**MTHFSD – Methenyltetrahydrofolate synthase domain-containing protein, Homo sapiens [Q2M296]**

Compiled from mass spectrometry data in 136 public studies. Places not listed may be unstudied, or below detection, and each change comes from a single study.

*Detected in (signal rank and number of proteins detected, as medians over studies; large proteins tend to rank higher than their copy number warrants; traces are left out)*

• LP-1 cells	no. 2900 of 8100 (1 study)
• OPM-2 cells	no. 3300 of 8100 (1 study)
• SUM159PT cells	no. 3400 of 6400 (1 study)
• HT-29 cells	no. 4100 of 9100 (3 studies, 4000 to 5200)
• HaCaT cells (Homo sapiens with Human alphaherpesvirus 1)	no. 3300 of 5800 (1 study)
• T47D cells	no. 3500 of 6400 (2 studies, 3400 to 3500)
• neural progenitor cells	no. 3800 of 7500 (2 studies, 2200 to 5400)
• NCI-H660 cells	no. 4200 of 9500 (1 study)
• RKO cells	no. 3700 of 7100 (2 studies, 3200 to 4300)
• AML cells	no. 3600 of 6600 (1 study)
• Merkel cell carcinoma xenograft tumor (Homo sapiens with Mus musculus)	no. 4700 of 11000 (1 study)
• JJN-3 cells	no. 4100 of 8400 (1 study)
• THP-1 cells	no. 3500 of 6100 (2 studies, 3000 to 4100)
• OVCAR-3 cells	no. 4200 of 8700 (2 studies, 4000 to 4500)
• U2OS cells	no. 4000 of 7600 (7 studies, 2500 to 4800)
• HaCaT cells	no. 4100 of 7700 (2 studies, 3400 to 4700)
• prostate cancer cells	no. 4600 of 9600 (1 study)
• D283 Med cells	no. 4600 of 9600 (1 study)
• U937 cells	no. 3800 of 6400 (3 studies, 1600 to 4600)
• MV4-11 cells	no. 4000 of 7400 (3 studies, 3500 to 4400)
• LNCaP cells	no. 4200 of 7800 (2 studies, 4000 to 4300)
• VL-17A cells	no. 3700 of 6100 (1 study)
• BT-549 cells	no. 4100 of 7200 (2 studies, 3700 to 4500)
• MIA PaCa-2 cells	no. 4500 of 8600 (1 study)
• iPSC-derived dopaminergic neurons	no. 4500 of 8800 (1 study)
• fibroblasts (Homo sapiens with Murine respirovirus)	no. 4200 of 7300 (1 study)
• medulloblastoma	no. 4500 of 8200 (1 study)
• MCF7 and T47D cells	no. 4300 of 7400 (1 study)
• fibroblasts	no. 4300 of 7300 (1 study)
• medulloblastoma tumor	no. 4600 of 8300 (1 study)
• EBC-1 cells	no. 4200 of 7100 (1 study)
• naive T cells	no. 3700 of 5400 (1 study)
• lymphoma cell lines	no. 4800 of 9100 (1 study)
• Calu-3 cells (Homo sapiens with Severe acute respiratory syndrome coronavirus 2)	no. 4400 of 7400 (3 studies, 4300 to 5000)
• HFFF-TERT fibroblasts (Homo sapiens with Human betaherpesvirus 5)	no. 4500 of 7800 (1 study)
• HEK293T cells	no. 4400 of 7600 (5 studies, 3900 to 5400)
• K562 cells	no. 4500 of 7900 (4 studies, 2800 to 5600)
• BT-20 cells	no. 4600 of 8100 (1 study)
• pleura	no. 3800 of 5500 (1 study)
• U1 cells (Homo sapiens with Human immunodeficiency virus 1)	no. 4100 of 6400 (1 study)
• Ishikawa cells	no. 4200 of 6800 (1 study)
• A549 cells	no. 4600 of 8100 (6 studies, 4100 to 5200)
• SW480 cells	no. 4700 of 8500 (1 study)
• DLD-1 cells	no. 4900 of 8900 (3 studies, 4500 to 5000)
• HepG2 cells	no. 4700 of 8200 (5 studies, 1100 to 5600)
• iPSC-derived astrocytes (Homo sapiens with JC polyomavirus)	no. 4500 of 7600 (1 study)
• hESC-derived organoids	no. 4400 of 7200 (1 study)
• head and neck squamous cell carcinoma tumor	no. 5000 of 9200 (1 study)
• mobilized peripheral blood CD34+ cells	no. 4800 of 8300 (1 study)
• PANC-1 cells	no. 4900 of 8600 (1 study)
• lentoid bodies	no. 4900 of 8700 (1 study)
• SH-SY5Y cells	no. 5100 of 9400 (5 studies, 4700 to 5400)
• WM239A cells	no. 4500 of 7200 (1 study)
• Calu-3 cells	no. 4600 of 7400 (2 studies, 4400 to 4800)
• OV231 cells	no. 4500 of 7200 (1 study)
• leukemic stem/progenitor cells	no. 4800 of 7800 (1 study)
• Caco-2 cells (Homo sapiens with Severe acute respiratory syndrome coronavirus 2)	no. 4600 of 7400 (1 study)
• A375 cells	no. 4800 of 8100 (3 studies, 3700 to 5500)
• OCI-Ly1 cells	no. 4800 of 7900 (1 study)
• Caco-2 cells	no. 4700 of 7400 (1 study)
• 1321N1 cells	no. 5600 of 11000 (1 study)
• ovarian clear cell carcinoma cells	no. 4300 of 6100 (1 study)
• MAST109 cells	no. 5100 of 8700 (1 study)
• A549-hACE2 cells (Homo sapiens with Severe acute respiratory syndrome coronavirus 2)	no. 4500 of 6700 (1 study)
• skin tumor	no. 4400 of 6500 (1 study)
• jejunal enteroids	no. 4500 of 6700 (1 study)
• KCNR cells	no. 5200 of 8700 (1 study)
• A549-hACE2 cells	no. 4600 of 6700 (1 study)
• KM12SM cells	no. 4600 of 6700 (1 study)
• MCF-7 cells	no. 4900 of 7800 (7 studies, 3800 to 5800)
• SW1463 cells	no. 5200 of 8600 (1 study)
• OECM-1 cells	no. 4600 of 6700 (1 study)
• LS180 cells	no. 5900 of 11000 (1 study)
• Jurkat cells	no. 5000 of 7700 (3 studies, 4900 to 5200)
• HEK293 cells	no. 5000 of 7700 (3 studies, 3600 to 5900)
• PC-3 cells	no. 5400 of 9000 (1 study)
• QBI-293 cells	no. 4800 of 7000 (1 study)
• NALM-6 cells	no. 5200 of 8100 (1 study)
• SNU-C5 cells	no. 5200 of 8000 (1 study)
• giant cell tumor of bone cells	no. 4900 of 7000 (1 study)
• SEM cells	no. 5300 of 8100 (1 study)
• Huh7 cells	no. 5800 of 9800 (3 studies, 1100 to 6600)
• TT cells	no. 5300 of 8100 (1 study)
• SNU-C5 cells (Homo sapiens with Escherichia coli)	no. 5600 of 9100 (1 study)
• NCI-H1975 cells	no. 5200 of 7900 (1 study)
• HCT116 cells	no. 5500 of 8700 (5 studies, 3500 to 6200)
• MDA-MB-231 cells	no. 5400 of 8200 (2 studies, 4700 to 6000)
• A-498 cells	no. 5100 of 7400 (1 study)
• lung	no. 5900 of 9800 (2 studies, 5500 to 6400)
• iPSC-derived neuronal cells	no. 5300 of 7600 (1 study)
• MDA-MB-468 cells	no. 6300 of 11000 (1 study)
• BLM cells	no. 5400 of 7700 (1 study)
• RC-K8 cells	no. 5400 of 7800 (1 study)
• ARPE-19 cells	no. 5700 of 8300 (1 study)
• iPSC-derived neural cells	no. 5700 of 8300 (1 study)
• MM.1S cells	no. 5700 of 8300 (1 study)
• cultured cancer cells	no. 5800 of 8300 (1 study)
• kidney tubular epithelial cells	no. 6200 of 9200 (1 study)
• SK-MEL-28 cells	no. 6700 of 11000 (1 study)

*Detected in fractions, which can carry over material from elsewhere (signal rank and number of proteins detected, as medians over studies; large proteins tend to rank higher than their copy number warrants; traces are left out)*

• SUM159PT cells, lipid droplets	no. 180 of 620 (1 study)

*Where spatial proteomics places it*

• nucleus	NCI-H2009 cells, U2OS cells
• ribosome	SGBS adipocytes

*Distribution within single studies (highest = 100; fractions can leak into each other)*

• HCC70 cells 100, HCC1569 cells 82, LCC2 cells 74, HCC1937 cells 73, down to SK-BR-3 cells 43
• T47D cells 100, BT-20 cells 78, HCC38 cells 63, SUM149PT cells 62, down to MDA-MB-157 cells 38
• RKO cells 100, HT-29 cells 73, induced pluripotent stem cells 34
• MN-60 cells 100, COG-LL-319h cells 84, Kasumi-10 cells 83, Kasumi-2 cells 81, down to COG-LL-332h cells 22
• U2OS cells 100, RPE1 cells 70, HCT116 cells 50, HEK293T cells 48

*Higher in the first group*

• human Calu-3 cells | SARS-CoV-2 infection (24 h) vs mock | 1.5-fold (n=3)
• cultured human cells | FBL knockdown vs scrambled control, 48 h | 1.5-fold (n=3)
• embryoid bodies differentiated from human hi12 iPSCs vs human hi12 induced pluripotent stem cells | embryoid bodies vs iPSCs | 1.9-fold (n=3)
• human hiPSC-derived Ngn2-induced neurons vs human hiPSCs | Ngn2-induced neurons (18 days) vs hiPSCs | 13-fold (n=2)
• H9 human embryonic stem cells differentiating into induced neurons by NGN2 induction | day 2 vs day 0 of neuronal differentiation | 1.5-fold (n=2)
• H9 human embryonic stem cells differentiating into induced neurons by NGN2 induction | day 4 vs day 0 of neuronal differentiation | 2.1-fold (n=2)
• H9 human embryonic stem cells differentiating into induced neurons by NGN2 induction | day 6 vs day 0 of neuronal differentiation | 2.1-fold (n=2)
• H9 human embryonic stem cells differentiating into induced neurons by NGN2 induction | day 8 vs day 0 of neuronal differentiation | 2.3-fold (n=2); this study has 2 more such comparisons
• human KOLF2.1J iPSCs differentiated into neurons in culture | day 3 of neuronal differentiation vs undifferentiated iPSCs | 140-fold (n=5)
• human KOLF2.1J iPSCs differentiated into neurons in culture | day 7 of neuronal differentiation vs undifferentiated iPSCs | 96-fold (n=5)
• human MHH-ES-1 Ewing sarcoma cells with doxycycline-inducible EWSR1-FLI1 shRNA | doxycycline-induced EWSR1-FLI1 knockdown vs untreated | 7-fold (n=3)

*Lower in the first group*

• primary B cells isolated from human peripheral blood and cultured | EBV infection (2 days) vs uninfected | 1.6-fold (n=3)
• primary B cells isolated from human peripheral blood and cultured | EBV infection (4 days) vs uninfected | 1.6-fold (n=3)
• primary B cells isolated from human peripheral blood and cultured | EBV infection (7 days) vs uninfected | 1.4-fold (n=3)
• human HCT-116 colon cancer cells | CB093 (24 h) vs DMSO | 1.7-fold (n=4)
• human HEK293T cells | NDUFB10 knockout vs wild type | quantified only in wild type (n=3)
• human jejunal enteroids derived from adult stem cells | apical-out suspension culture vs Matrigel culture, both in differentiation medium for 6 days | quantified only in Matrigel enteroids (n=4)
• human MCF7 breast cancer cells | tamoxifen-resistant (TAMR) vs parental, both serum-starved and unstimulated | 1.6-fold (n=3)
• human MDA-MB-231 breast cancer cells | palbociclib (7 days) vs DMSO, in serum-containing medium | 1.4-fold (n=2)
• human PC3 prostate cancer cells vs human RWPE-1 benign prostate epithelial cells | PC3 prostate cancer cells vs benign RWPE-1 cells, both in MEM | 2.2-fold (n=3)

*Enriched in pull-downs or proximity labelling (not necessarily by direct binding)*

• streptavidin-bead pull-downs from human HEK293T cell lysate | nucleosome pull-down vs empty beads | quantified only in nucleosome (n=3)
• streptavidin-bead pull-downs from human HEK293T cell lysate | chromatosome (unmodified H1.2) pull-down vs empty beads | quantified only in chromatosome unmodified (n=3)
• anti-FLAG pull-downs from human HEK293T cells | Flag-YTHDC1 pull-down vs empty vector pull-down | quantified only in YTHDC1 WT (n=3)

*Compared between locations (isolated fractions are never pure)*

• Homo sapiens CD4+ T cells | membrane/organelle fraction vs cytosol, resting cells | 1.8-fold lower (n=3)
• Homo sapiens | RKO cells vs iPSCs | 2.9-fold higher (n=3)